== vcp.L – Transitional endoplasmic reticulum ATPase in Xenopus laevis ==

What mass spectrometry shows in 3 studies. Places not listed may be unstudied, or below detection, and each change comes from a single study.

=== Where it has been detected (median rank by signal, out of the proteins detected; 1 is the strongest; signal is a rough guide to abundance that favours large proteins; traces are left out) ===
- oocytes [#32 of 5100 (1 study)]
- animal cap blastomeres [#110 of 740 (1 study)]

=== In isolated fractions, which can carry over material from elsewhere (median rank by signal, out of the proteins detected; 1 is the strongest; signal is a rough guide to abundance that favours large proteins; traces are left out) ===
- egg extract, sucrose gradient fraction [#46 of 2000 (1 study)]

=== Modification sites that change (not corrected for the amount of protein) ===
- S794 phosphorylation (A0A8J1LA55): Gwl depletion vs control antibody, at germinal vesicle breakdown [progesterone-matured Xenopus laevis oocytes injected with HA-TRIM21 mRNA]: 7.1-fold higher (n=5)